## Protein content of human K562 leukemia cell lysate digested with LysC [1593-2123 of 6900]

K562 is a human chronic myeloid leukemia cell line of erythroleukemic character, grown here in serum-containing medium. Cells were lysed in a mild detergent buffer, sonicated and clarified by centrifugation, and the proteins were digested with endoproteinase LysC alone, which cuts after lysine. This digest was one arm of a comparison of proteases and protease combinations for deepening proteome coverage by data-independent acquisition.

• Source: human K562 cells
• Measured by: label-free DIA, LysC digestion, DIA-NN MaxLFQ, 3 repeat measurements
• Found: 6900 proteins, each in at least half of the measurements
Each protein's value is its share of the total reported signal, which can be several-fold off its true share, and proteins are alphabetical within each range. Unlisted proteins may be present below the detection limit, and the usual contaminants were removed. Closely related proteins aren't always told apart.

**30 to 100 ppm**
• AARSD1 – Alanyl-tRNA editing protein Aarsd1
• ACBD5 – Acyl-CoA-binding domain-containing protein 5
• ACOT9 – Acyl-coenzyme A thioesterase 9, mitochondrial
• ACSL4 – Long-chain-fatty-acid--CoA ligase 4
• ACSM3 – Acyl-coenzyme A synthetase ACSM3, mitochondrial
• ACVR1 – Activin receptor type-1
• ACYP1 – Acylphosphatase-1
• ADI1 – Acireductone dioxygenase
• ADSL – Adenylosuccinate lyase
• AFG2B – ATPase family gene 2 protein homolog B
• AHCYL1 – S-adenosylhomocysteine hydrolase-like protein 1
• AIP – AH receptor-interacting protein
• AKAP8L – A-kinase anchor protein 8-like
• ALDH4A1 – Delta-1-pyrroline-5-carboxylate dehydrogenase, mitochondrial
• ALDH5A1 – Succinate-semialdehyde dehydrogenase, mitochondrial
• ANAPC7 – Anaphase-promoting complex subunit 7
• ANK1 – Ankyrin-1
• ANKS1A – Ankyrin repeat and SAM domain-containing protein 1A
• ANKZF1 – tRNA endonuclease ANKZF1
• AP1B1 – AP-1 complex subunit beta-1
• AP1G1 – AP-1 complex subunit gamma-1
• AP1M1 – AP-1 complex subunit mu-1
• AP2S1 – AP-2 complex subunit sigma
• AP3B1 – AP-3 complex subunit beta-1
• AP3D1 – AP-3 complex subunit delta-1
• ARFGAP2 – ADP-ribosylation factor GTPase-activating protein 2
• ARHGAP1 – Rho GTPase-activating protein 1
• ARHGDIB – Rho GDP-dissociation inhibitor 2
• ARHGEF1 – Rho guanine nucleotide exchange factor 1
• ARL1 – ADP-ribosylation factor-like protein 1
• ARL3 – ADP-ribosylation factor-like protein 3
• ARMT1 – Damage-control phosphatase ARMT1
• ARPC1A – Actin-related protein 2/3 complex subunit 1A
• ARPC2 – Actin-related protein 2/3 complex subunit 2
• ARPC5L – Actin-related protein 2/3 complex subunit 5-like protein
• ASH2L – Set1/Ash2 histone methyltransferase complex subunit ASH2
• ATF1 – Cyclic AMP-dependent transcription factor ATF-1
• ATP11A – Phospholipid-transporting ATPase IH
• ATP6V1C1 – V-type proton ATPase subunit C 1
• ATP6V1D – V-type proton ATPase subunit D
• ATXN10 – Ataxin-10
• ATXN2 – Ataxin-2
• BAZ1B – Tyrosine-protein kinase BAZ1B
• BCR – Breakpoint cluster region protein
• BLOC1S2 – Biogenesis of lysosome-related organelles complex 1 subunit 2
• BMS1 – Ribosome biogenesis protein BMS1 homolog
• BST2 – Bone marrow stromal antigen 2
• C11orf54 – Ester hydrolase C11orf54
• C11orf98 – Uncharacterized protein C11orf98
• C19orf53 – Leydig cell tumor 10 kDa protein homolog
• CALB1 – Calbindin
• CAMK2G – Calcium/calmodulin-dependent protein kinase type II subunit gamma
• CAPN2 – Calpain-2 catalytic subunit
• CBR1 – Carbonyl reductase [NADPH] 1
• CCDC124 – Coiled-coil domain-containing protein 124
• CCDC43 – Coiled-coil domain-containing protein 43
• CCDC6 – Coiled-coil domain-containing protein 6
• CCDC9 – Coiled-coil domain-containing protein 9
• CCP110 – Centriolar coiled-coil protein of 110 kDa
• CD2BP2 – CD2 antigen cytoplasmic tail-binding protein 2
• CD59 – CD59 glycoprotein
• CD81 – CD81 antigen
• CDC42BPB – Serine/threonine-protein kinase MRCK beta
• CENPH – Centromere protein H
• CEP131 – Centrosomal protein of 131 kDa
• CEP43 – Centrosomal protein 43
• CFAP20 – Cilia- and flagella-associated protein 20
• CFAP298 – Cilia- and flagella-associated protein 298
• CHAC1 – Glutathione-specific gamma-glutamylcyclotransferase 1
• CHCHD2 – Coiled-coil-helix-coiled-coil-helix domain-containing protein 2
• CHCHD4 – Mitochondrial intermembrane space import and assembly protein 40
• CHMP2A – Charged multivesicular body protein 2a
• CHMP7 – Charged multivesicular body protein 7
• CIAO1 – Probable cytosolic iron-sulfur protein assembly protein CIAO1
• CIT – Citron Rho-interacting kinase
• CKS1B – Cyclin-dependent kinases regulatory subunit 1
• CLNS1A – Methylosome subunit pICln
• CMAS – N-acylneuraminate cytidylyltransferase
• CMIP – C-Maf-inducing protein
• CNOT1 – CCR4-NOT transcription complex subunit 1
• COA7 – Cytochrome c oxidase assembly factor 7
• COASY – Bifunctional coenzyme A synthase
• COIL – Coilin
• COLGALT1 – Procollagen galactosyltransferase 1
• COMMD3 – COMM domain-containing protein 3
• COPG1 – Coatomer subunit gamma-1
• COPS2 – COP9 signalosome complex subunit 2
• COPS4 – COP9 signalosome complex subunit 4
• COPS7B – COP9 signalosome complex subunit 7b
• COX5A – Cytochrome c oxidase subunit 5A, mitochondrial
• CREG1 – Protein CREG1
• CRLF3 – Cytokine receptor-like factor 3
• CSK – Tyrosine-protein kinase CSK
• CSNK2A2 – Casein kinase II subunit alpha'
• CSTF1 – Cleavage stimulation factor subunit 1
• CSTF3 – Cleavage stimulation factor subunit 3
• CTBP1 – C-terminal-binding protein 1
• CTCF – Transcriptional repressor CTCF
• CTNNBL1 – Beta-catenin-like protein 1
• CTNND1 – Catenin delta-1
• CUL3 – Cullin-3
• CUL4A – Cullin-4A
• CUL4B – Cullin-4B
• CUL5 – Cullin-5
• CWC15 – Spliceosome-associated protein CWC15 homolog
• CWC27 – Spliceosome-associated protein CWC27 homolog
• CYB5R1 – NADH-cytochrome b5 reductase 1
• DARS2 – Aspartate--tRNA ligase, mitochondrial
• DCAF7 – DDB1- and CUL4-associated factor 7
• DCK – Deoxycytidine kinase
• DCPS – m7GpppX diphosphatase
• DCTN1 – Dynactin subunit 1
• DDI2 – Protein DDI1 homolog 2
• DDX19A – ATP-dependent RNA helicase DDX19A
• DDX41 – Probable ATP-dependent RNA helicase DDX41
• DDX50 – ATP-dependent RNA helicase DDX50
• DHX36 – ATP-dependent DNA/RNA helicase DHX36
• DHX40 – Probable ATP-dependent RNA helicase DHX40
• DIDO1 – Death-inducer obliterator 1
• DIMT1 – Dimethyladenosine transferase
• DIS3 – Exosome complex exonuclease RRP44
• DNAJB6 – DnaJ homolog subfamily B member 6
• DNAJC10 – DnaJ homolog subfamily C member 10
• DNAJC11 – DnaJ homolog subfamily C member 11
• DNAJC21 – DnaJ homolog subfamily C member 21
• DNMT1 – DNA (cytosine-5)-methyltransferase 1
• DNTTIP2 – Deoxynucleotidyltransferase terminal-interacting protein 2
• DOCK11 – Dedicator of cytokinesis protein 11
• DPF2 – Zinc finger protein ubi-d4
• DPH5 – Diphthine methyl ester synthase
• DPM1 – Dolichol-phosphate mannosyltransferase subunit 1
• DPP3 – Dipeptidyl peptidase 3
• DRAP1 – Dr1-associated corepressor
• DYNLT1 – Dynein light chain Tctex-type 1
• ECPAS – Proteasome adapter and scaffold protein ECM29
• EDC3 – Enhancer of mRNA-decapping protein 3
• EFHD2 – EF-hand domain-containing protein D2
• EHHADH – Peroxisomal bifunctional enzyme
• EIF2D – Eukaryotic translation initiation factor 2D
• EIF3M – Eukaryotic translation initiation factor 3 subunit M
• ELMOD2 – ELMO domain-containing protein 2
• EMD – Emerin
• EP400 – E1A-binding protein p400
• EPHX2 – Bifunctional epoxide hydrolase 2
• EPS15 – Epidermal growth factor receptor substrate 15
• ERI3 – ERI1 exoribonuclease 3
• ERLIN2 – Erlin-2
• ERO1A – ERO1-like protein alpha
• EXOSC10 – Exosome complex component 10
• EXOSC5 – Exosome complex component RRP46
• EXOSC7 – Exosome complex component RRP42
• EXOSC8 – Exosome complex component RRP43
• F11R – Junctional adhesion molecule A
• FAHD2B – Oxaloacetate tautomerase FAHD2B, mitochondrial
• FAM114A2 – Protein FAM114A2
• FAM50A – Protein FAM50A
• FDPS – Farnesyl pyrophosphate synthase
• FHOD1 – FH1/FH2 domain-containing protein 1
• FILIP1L – Filamin A-interacting protein 1-like
• FIS1 – Mitochondrial fission 1 protein
• FLII – Protein flightless-1 homolog
• FLOT1 – Flotillin-1
• FMNL1 – Formin-like protein 1
• FN3K – Fructosamine-3-kinase
• FTSJ3 – pre-rRNA 2'-O-ribose RNA methyltransferase FTSJ3
• FUCA1 – Tissue alpha-L-fucosidase
• FUNDC2 – FUN14 domain-containing protein 2
• GABARAPL1 – Gamma-aminobutyric acid receptor-associated protein-like 1
• GALNT2 – Polypeptide N-acetylgalactosaminyltransferase 2
• GATAD2A – Transcriptional repressor p66-alpha
• GATAD2B – Transcriptional repressor p66-beta
• GCLM – Glutamate--cysteine ligase regulatory subunit
• GDI1 – Rab GDP dissociation inhibitor alpha
• GFUS – GDP-L-fucose synthase
• GLB1 – Beta-galactosidase
• GLUL – Glutamine synthetase
• GLYR1 – Cytokine-like nuclear factor N-PAC
• GMFG – Glia maturation factor gamma
• GNB1 – Guanine nucleotide-binding protein G(I)/G(S)/G(T) subunit beta-1
• GNL2 – Nucleolar GTP-binding protein 2
• GNPDA1 – Glucosamine-6-phosphate deaminase 1
• GOLGA3 – Golgin subfamily A member 3
• GOPC – Golgi-associated PDZ and coiled-coil motif-containing protein
• GPKOW – G-patch domain and KOW motifs-containing protein
• GPS1 – COP9 signalosome complex subunit 1
• GPX4 – Phospholipid hydroperoxide glutathione peroxidase GPX4
• GRSF1 – G-rich sequence factor 1
• GSS – Glutathione synthetase
• GTPBP1 – GTP-binding protein 1
• GTSF1 – Gametocyte-specific factor 1
• H1-4 – Histone H1.4
• H3-4 – Histone H3.1t
• HBS1L – HBS1-like protein
• HEXB – Beta-hexosaminidase subunit beta
• HIBCH – 3-hydroxyisobutyryl-CoA hydrolase, mitochondrial
• HIRA – Protein HIRA
• HK2 – Hexokinase-2
• HMGCL – Hydroxymethylglutaryl-CoA lyase, mitochondrial
• HNRNPLL – Heterogeneous nuclear ribonucleoprotein L-like
• HPF1 – Histone PARylation factor 1
• HSPBP1 – Hsp70-binding protein 1
• IDH3G – Isocitrate dehydrogenase [NAD] subunit gamma, mitochondrial
• IDI1 – Isopentenyl-diphosphate Delta-isomerase 1
• IPO11 – Importin-11
• IPO4 – Importin-4
• IRAK4 – Interleukin-1 receptor-associated kinase 4
• ISG15 – Ubiquitin-like protein ISG15
• ISYNA1 – Inositol-3-phosphate synthase 1
• ITGB1 – Integrin beta-1
• KGD4 – Alpha-ketoglutarate dehydrogenase component 4
• KIF11 – Kinesin-like protein KIF11
• KIF1B – Kinesin-like protein KIF1B
• KIF2A – Kinesin-like protein KIF2A
• KLC1 – Kinesin light chain 1
• KNL1 – Outer kinetochore KNL1 complex subunit KNL1
• KPNA6 – Importin subunit alpha-7
• KRR1 – KRR1 small subunit processome component homolog
• LAMTOR1 – Ragulator complex protein LAMTOR1
• LANCL1 – Glutathione S-transferase LANCL1
• LARP7 – La-related protein 7
• LAS1L – Ribosomal biogenesis protein LAS1L
• LDLRAP1 – Low density lipoprotein receptor adapter protein 1
• LIG3 – DNA ligase 3
• LIMA1 – LIM domain and actin-binding protein 1
• LIMS1 – LIM and senescent cell antigen-like-containing domain protein 1
• LRBA – Lipopolysaccharide-responsive and beige-like anchor protein
• LRRFIP1 – Leucine-rich repeat flightless-interacting protein 1
• LRRFIP2 – Leucine-rich repeat flightless-interacting protein 2
• LSM14A – Protein LSM14 homolog A
• LTA4H – Leukotriene A-4 hydrolase
• LUC7L – Putative RNA-binding protein Luc7-like 1
• LYPLAL1 – Lysophospholipase-like protein 1
• LZTFL1 – Leucine zipper transcription factor-like protein 1
• MAFG – Transcription factor MafG
• MAP1LC3B2/MAP1LC3B – Microtubule-associated protein 1 light chain 3 beta 2
• MAZ – Myc-associated zinc finger protein
• MBD3 – Methyl-CpG-binding domain protein 3
• MCAM – Cell surface glycoprotein MUC18
• MEMO1 – Protein MEMO1
• MEPCE – 7SK snRNA methylphosphate capping enzyme
• METTL2B – tRNA N(3)-cytidine methyltransferase METTL2B
• METTL5 – rRNA N(6)-adenosine-methyltransferase METTL5
• MOV10 – Helicase MOV-10
• MPHOSPH10 – U3 small nucleolar ribonucleoprotein protein MPP10
• MPHOSPH6 – M-phase phosphoprotein 6
• MPI – Mannose-6-phosphate isomerase
• MRPL11 – Large ribosomal subunit protein uL11m
• MRPL16 – Large ribosomal subunit protein uL16m
• MRPL17 – Large ribosomal subunit protein bL17m
• MRPL18 – Large ribosomal subunit protein uL18m
• MRPL24 – Large ribosomal subunit protein uL24m
• MRPL28 – Large ribosomal subunit protein bL28m
• MRPL3 – Large ribosomal subunit protein uL3m
• MRPL35 – Large ribosomal subunit protein bL35m
• MRPL37 – Large ribosomal subunit protein mL37
• MRPL43 – Large ribosomal subunit protein mL43
• MRPL45 – Large ribosomal subunit protein mL45
• MRPL47 – Large ribosomal subunit protein uL29m
• MRPL48 – Large ribosomal subunit protein mL48
• MRPL53 – Large ribosomal subunit protein mL53
• MRPL54 – Large ribosomal subunit protein mL54
• MRPL58 – Large ribosomal subunit protein mL62
• MRPL9 – Large ribosomal subunit protein bL9m
• MRPS10 – Small ribosomal subunit protein uS10m
• MRPS11 – Small ribosomal subunit protein uS11m
• MRPS12 – Small ribosomal subunit protein uS12m
• MRPS16 – Small ribosomal subunit protein bS16m
• MRPS17 – Small ribosomal subunit protein uS17m
• MRPS2 – Small ribosomal subunit protein uS2m
• MRPS23 – Small ribosomal subunit protein mS23
• MRPS25 – Small ribosomal subunit protein mS25
• MRPS30 – Large ribosomal subunit protein mL65
• MRPS31 – Small ribosomal subunit protein mS31
• MRPS35 – Small ribosomal subunit protein mS35
• MRPS6 – Small ribosomal subunit protein bS6m
• MSI2 – RNA-binding protein Musashi homolog 2
• MT-ATP6 – ATP synthase F(0) complex subunit a
• MTHFR – Methylenetetrahydrofolate reductase (NADPH)
• MTX1 – Metaxin-1
• MYBBP1A – Myb-binding protein 1A
• MYCBP2 – E3 ubiquitin-protein ligase MYCBP2
• MYO18A – Unconventional myosin-XVIIIa
• NAE1 – NEDD8-activating enzyme E1 regulatory subunit
• NCAPD2 – Condensin complex subunit 1
• NCAPH – Condensin complex subunit 2
• NCOA7 – Nuclear receptor coactivator 7
• NDC80 – Kinetochore protein NDC80 homolog
• NDUFA10 – NADH dehydrogenase [ubiquinone] 1 alpha subcomplex subunit 10, mitochondrial
• NDUFA2 – NADH dehydrogenase [ubiquinone] 1 alpha subcomplex subunit 2
• NDUFA7 – NADH dehydrogenase [ubiquinone] 1 alpha subcomplex subunit 7
• NDUFA9 – NADH dehydrogenase [ubiquinone] 1 alpha subcomplex subunit 9, mitochondrial
• NDUFB9 – NADH dehydrogenase [ubiquinone] 1 beta subcomplex subunit 9
• NDUFC2 – NADH dehydrogenase [ubiquinone] 1 subunit C2
• NECAP2 – Adaptin ear-binding coat-associated protein 2
• NEDD8 – Ubiquitin-like protein NEDD8
• NELFA – Negative elongation factor A
• NFYB – Nuclear transcription factor Y subunit beta
• NIFK – MKI67 FHA domain-interacting nucleolar phosphoprotein
• NIPSNAP2 – Protein NipSnap homolog 2
• NKTR – NK-tumor recognition protein
• NMD3 – 60S ribosomal export protein NMD3
• NNT – NAD(P) transhydrogenase, mitochondrial
• NOA1 – Nitric oxide-associated protein 1
• NOL11 – Nucleolar protein 11
• NRAS – GTPase NRas
• NRBP1 – Nuclear receptor-binding protein
• NSDHL – Sterol-4-alpha-carboxylate 3-dehydrogenase, decarboxylating
• NSF – Vesicle-fusing ATPase
• NSMCE3 – Non-structural maintenance of chromosomes element 3 homolog
• NTPCR – Cancer-related nucleoside-triphosphatase
• NUCB2 – Nucleobindin-2
• NUDCD1 – NudC domain-containing protein 1
• NUDT4B – Diphosphoinositol polyphosphate phosphohydrolase NUDT4B
• NUF2 – Kinetochore protein Nuf2
• NUP107 – Nuclear pore complex protein Nup107
• NUP155 – Nuclear pore complex protein Nup155
• NUP205 – Nuclear pore complex protein Nup205
• NUP210 – Nuclear pore membrane glycoprotein 210
• NUP50 – Nuclear pore complex protein Nup50
• NUP54 – Nucleoporin p54
• NUP93 – Nuclear pore complex protein Nup93
• OARD1 – ADP-ribose glycohydrolase OARD1
• OCIAD1 – OCIA domain-containing protein 1
• OPA1 – Dynamin-like GTPase OPA1, mitochondrial
• OSGEP – tRNA N6-adenosine threonylcarbamoyltransferase
• OSTF1 – Osteoclast-stimulating factor 1
• OTUD6B – Deubiquitinase OTUD6B
• OXR1 – Oxidation resistance protein 1
• PACSIN2 – Protein kinase C and casein kinase substrate in neurons protein 2
• PAK1IP1 – p21-activated protein kinase-interacting protein 1
• PBDC1 – Protein PBDC1
• PDCD2L – Programmed cell death protein 2-like
• PDCD4 – Programmed cell death protein 4
• PDLIM7 – PDZ and LIM domain protein 7
• PEA15 – Astrocytic phosphoprotein PEA-15
• PES1 – Pescadillo homolog
• PEX14 – Peroxisomal membrane protein PEX14
• PFDN1 – Prefoldin subunit 1
• PFKL – ATP-dependent 6-phosphofructokinase, liver type
• PGLS – 6-phosphogluconolactonase
• PGM3 – Phosphoacetylglucosamine mutase
• PGP – Glycerol-3-phosphate phosphatase
• PIP4K2A – Phosphatidylinositol 5-phosphate 4-kinase type-2 alpha
• PITHD1 – PITH domain-containing protein 1
• PITPNB – Phosphatidylinositol transfer protein beta isoform
• PITRM1 – Presequence protease, mitochondrial
• PKN1 – Serine/threonine-protein kinase N1
• PLRG1 – Pleiotropic regulator 1
• PML – Protein PML
• POLB – DNA polymerase beta
• POLE3 – DNA polymerase epsilon subunit 3
• POLR2E – DNA-directed RNA polymerases I, II, and III subunit RPABC1
• POP1 – Ribonucleases P/MRP protein subunit POP1
• PPIL2 – RING-type E3 ubiquitin-protein ligase PPIL2
• PPP1R10 – Serine/threonine-protein phosphatase 1 regulatory subunit 10
• PPP1R12A – Protein phosphatase 1 regulatory subunit 12A
• PPP1R7 – Protein phosphatase 1 regulatory subunit 7
• PPP6R3 – Serine/threonine-protein phosphatase 6 regulatory subunit 3
• PRDX4 – Peroxiredoxin-4
• PREP – Prolyl endopeptidase
• PRKAB1 – 5'-AMP-activated protein kinase subunit beta-1
• PRKAR2B – cAMP-dependent protein kinase type II-beta regulatory subunit
• PRPF31 – U4/U6 small nuclear ribonucleoprotein Prp31
• PRPF38A – Pre-mRNA-splicing factor 38A
• PRPF4 – U4/U6 small nuclear ribonucleoprotein Prp4
• PRRC1 – Protein PRRC1
• PRRC2A – Protein PRRC2A
• PRRC2C – Protein PRRC2C
• PSME3IP1 – PSME3-interacting protein
• PSMG3 – Proteasome assembly chaperone 3
• PSPC1 – Paraspeckle component 1
• PSTPIP2 – Proline-serine-threonine phosphatase-interacting protein 2
• PTCD3 – Small ribosomal subunit protein mS39
• PTK2 – Focal adhesion kinase 1
• PTMA – Prothymosin alpha
• PTPA – Serine/threonine-protein phosphatase 2A activator
• PURA – Transcriptional activator protein Pur-alpha
• PUS7 – Pseudouridylate synthase 7 homolog
• PWP1 – Periodic tryptophan protein 1 homolog
• QDPR – Dihydropteridine reductase
• QNG1 – Queuosine 5'-phosphate N-glycosylase/hydrolase
• QPRT – Nicotinate-nucleotide pyrophosphorylase [carboxylating]
• RAB8B – Ras-related protein Rab-8B
• RANBP3 – Ran-binding protein 3
• RAP2B – Ras-related protein Rap-2b
• RBBP5 – Retinoblastoma-binding protein 5
• RBM10 – RNA-binding protein 10
• RBMXL1 – RNA binding motif protein, X-linked-like-1
• RECQL – ATP-dependent DNA helicase Q1
• REXO1 – RNA exonuclease 1 homolog
• RHEB – GTP-binding protein Rheb
• RHOT2 – Mitochondrial Rho GTPase 2
• RIDA – 2-iminobutanoate/2-iminopropanoate deaminase
• RIF1 – Telomere-associated protein RIF1
• RIMOC1 – RAB7A-interacting MON1-CCZ1 complex subunit 1
• RIPK1 – Receptor-interacting serine/threonine-protein kinase 1
• RMDN1 – Regulator of microtubule dynamics protein 1
• RNF114 – E3 ubiquitin-protein ligase RNF114
• RNF213 – E3 ubiquitin-protein ligase RNF213
• RNMT – mRNA cap guanine-N(7) methyltransferase
• RO60 – RNA-binding protein RO60
• RPAP3 – RNA polymerase II-associated protein 3
• RPL7L1 – Ribosomal protein uL30-like
• RPP30 – Ribonuclease P protein subunit p30
• RPS6KA1 – Ribosomal protein S6 kinase alpha-1
• RPS6KA3 – Ribosomal protein S6 kinase alpha-3
• RRBP1 – Ribosome-binding protein 1
• RRP1 – Ribosomal RNA processing protein 1 homolog A
• RRP12 – RRP12-like protein
• RRP1B – Ribosomal RNA processing protein 1 homolog B
• RRP8 – Ribosomal RNA-processing protein 8
• RSL24D1 – Probable ribosome biogenesis protein RLP24
• RSU1 – Ras suppressor protein 1
• SAAL1 – Protein SAAL1
• SAMM50 – Sorting and assembly machinery component 50 homolog
• SAR1B – Small COPII coat GTPase SAR1B
• SART1 – U4/U6.U5 tri-snRNP-associated protein 1
• SCAF4 – SR-related and CTD-associated factor 4
• SCCPDH – Saccharopine dehydrogenase-like oxidoreductase
• SCML2 – Sex comb on midleg-like protein 2
• SCO1 – Protein SCO1 homolog, mitochondrial
• SCP2 – Sterol carrier protein 2
• SDCBP – Syntenin-1
• SEC11A – Signal peptidase complex catalytic subunit SEC11A
• SEC23B – Protein transport protein Sec23B
• SELENBP1 – Methanethiol oxidase
• SEPTIN5 – Septin-5
• SH3BGRL – Adapter SH3BGRL
• SH3GLB1 – Endophilin-B1
• SHC1 – SHC-transforming protein 1
• SLC25A24 – Mitochondrial adenyl nucleotide antiporter SLC25A24
• SLC25A4 – ADP/ATP translocase 1
• SLC2A1 – Solute carrier family 2, facilitated glucose transporter member 1
• SLC38A2 – Sodium-coupled neutral amino acid symporter 2
• SLC7A5 – Large neutral amino acids transporter small subunit 1
• SMARCB1 – SWI/SNF-related matrix-associated actin-dependent regulator of chromatin subfamily B member 1
• SMCHD1 – Structural maintenance of chromosomes flexible hinge domain-containing protein 1
• SNAPIN – SNARE-associated protein Snapin
• SNX12 – Sorting nexin-12
• SNX2 – Sorting nexin-2
• SNX5 – Sorting nexin-5
• SPECC1L – Cytospin-A
• SPN – Leukosialin
• SPTA1 – Spectrin alpha chain, erythrocytic 1
• SPTLC1 – Serine palmitoyltransferase 1
• SQSTM1 – Sequestosome-1
• SREK1 – Splicing regulatory glutamine/lysine-rich protein 1
• STAG2 – Cohesin subunit SA-2
• STAT1 – Signal transducer and activator of transcription 1-alpha/beta
• STAT3 – Signal transducer and activator of transcription 3
• STAT5B – Signal transducer and activator of transcription 5B
• STIM1 – Stromal interaction molecule 1
• STUB1 – E3 ubiquitin-protein ligase CHIP
• STX12 – Syntaxin-12
• STX2 – Syntaxin-2
• STXBP2 – Syntaxin-binding protein 2
• SUCLA2 – Succinate--CoA ligase [ADP-forming] subunit beta, mitochondrial
• SUMF2 – Inactive C-alpha-formylglycine-generating enzyme 2
• SUPT4H1 – Transcription elongation factor SPT4
• SURF6 – Surfeit locus protein 6
• TAOK3 – Serine/threonine-protein kinase TAO3
• TBCB – Tubulin-folding cofactor B
• TBRG4 – FAST kinase domain-containing protein 4
• TEX10 – Testis-expressed protein 10
• TGFB1 – Transforming growth factor beta-1 proprotein
• THOC1 – THO complex subunit 1
• THOC5 – THO complex subunit 5
• TIMM10 – Mitochondrial import inner membrane translocase subunit Tim10
• TM9SF2 – Transmembrane 9 superfamily member 2
• TM9SF4 – Transmembrane 9 superfamily member 4
• TMCO1 – Calcium load-activated calcium channel
• TMED5 – Transmembrane emp24 domain-containing protein 5
• TMED9 – Transmembrane emp24 domain-containing protein 9
• TMEM263 – Transmembrane protein 263
• TMF1 – TATA element modulatory factor
• TMOD3 – Tropomodulin-3
• TP53BP1 – TP53-binding protein 1
• TPD52L1 – Tumor protein D53
• TRIP10 – Cdc42-interacting protein 4
• TRMT2A – tRNA (uracil-5-)-methyltransferase homolog A
• TRMT5 – tRNA (guanine(37)-N(1))-methyltransferase
• TST – Thiosulfate sulfurtransferase
• TTC4 – Tetratricopeptide repeat protein 4
• TUBG1 – Tubulin gamma-1 chain
• TXNDC9 – Thioredoxin domain-containing protein 9
• UBA3 – NEDD8-activating enzyme E1 catalytic subunit
• UBA5 – Ubiquitin-like modifier-activating enzyme 5
• UBE2O – (E3-independent) E2 ubiquitin-conjugating enzyme
• UBE2R2 – Ubiquitin-conjugating enzyme E2 R2
• UBFD1 – Ubiquitin domain-containing protein UBFD1
• UBL5 – Ubiquitin-like protein 5
• UBLCP1 – Ubiquitin-like domain-containing CTD phosphatase 1
• UBQLN2 – Ubiquilin-2
• UBTF – Nucleolar transcription factor 1
• UCHL3 – Ubiquitin carboxyl-terminal hydrolase isozyme L3
• UFD1 – Ubiquitin recognition factor in ER-associated degradation protein 1
• UGGT1 – UDP-glucose:glycoprotein glucosyltransferase 1
• UNC45A – Protein unc-45 homolog A
• UQCC2 – Ubiquinol-cytochrome c reductase complex assembly factor 2
• UQCR11 – Cytochrome b-c1 complex subunit 10
• USP48 – Ubiquitin carboxyl-terminal hydrolase 48
• UTP15 – U3 small nucleolar RNA-associated protein 15 homolog
• VAC14 – Protein VAC14 homolog
• VAMP8 – Vesicle-associated membrane protein 8
• VPS26A – Vacuolar protein sorting-associated protein 26A
• VPS28 – Vacuolar protein sorting-associated protein 28 homolog
• VPS4A – Vacuolar protein sorting-associated protein 4A
• VPS4B – Vacuolar protein sorting-associated protein 4B
• VPS52 – Vacuolar protein sorting-associated protein 52 homolog
• WBP11 – WW domain-binding protein 11
• WDHD1 – WD repeat and HMG-box DNA-binding protein 1
• WDR43 – WD repeat-containing protein 43
• WDR75 – WD repeat-containing protein 75
• WDR82 – WD repeat-containing protein 82
• WRN – Bifunctional 3'-5' exonuclease/ATP-dependent helicase WRN
• XPNPEP1 – Xaa-Pro aminopeptidase 1
• XPO4 – Exportin-4
• XPO7 – Exportin-7
• YTHDC1 – YTH domain-containing protein 1
• YTHDF3 – YTH domain-containing family protein 3
• ZC3H13 – Zinc finger CCCH domain-containing protein 13
• ZC3H4 – Zinc finger CCCH domain-containing protein 4
• ZC3HAV1 – Zinc finger CCCH-type antiviral protein 1
• ZCCHC8 – Zinc finger CCHC domain-containing protein 8
• ZFAND5 – AN1-type zinc finger protein 5
• ZFR – Zinc finger RNA-binding protein
• ZFYVE9 – Zinc finger FYVE domain-containing protein 9
• ZNF22 – Zinc finger protein 22
• ZNF622 – Cytoplasmic 60S subunit biogenesis factor ZNF622
• ZNF638 – Zinc finger protein 638
• ZPR1 – Zinc finger protein ZPR1